Ras-related protein Rab (C4B63_8g188) in Trypanosoma cruzi

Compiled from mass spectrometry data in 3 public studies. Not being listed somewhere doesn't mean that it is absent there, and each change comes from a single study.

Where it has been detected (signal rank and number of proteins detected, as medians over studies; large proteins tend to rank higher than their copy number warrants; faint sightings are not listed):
cultured cells (Trypanosoma cruzi with Rattus norvegicus); #140 of 3100 (1 study)
cultured cells; #450 of 3200 (1 study)
trypomastigotes; #650 of 2300 (1 study)

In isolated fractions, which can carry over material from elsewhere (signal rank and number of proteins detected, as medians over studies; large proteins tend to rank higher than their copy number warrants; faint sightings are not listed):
cultured cells, soluble fraction; #550 of 2000 (1 study)

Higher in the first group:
metacyclic trypomastigotes vs epimastigotes — Trypanosoma cruzi Sylvio X10 metacyclic trypomastigotes purified from culture vs Trypanosoma cruzi Sylvio X10 epimastigotes from axenic culture — 3.2-fold (n=4)
amastigotes vs epimastigotes — Trypanosoma cruzi Sylvio X10 amastigotes purified from infected H9-C2 cardiomyocyte cultures vs Trypanosoma cruzi Sylvio X10 epimastigotes from axenic culture — 8.2-fold (n=4)
cell-derived trypomastigotes vs epimastigotes — Trypanosoma cruzi Sylvio X10 cell culture-derived trypomastigotes from infected H9-C2 cardiomyocyte cultures vs Trypanosoma cruzi Sylvio X10 epimastigotes from axenic culture — 7.5-fold (n=4)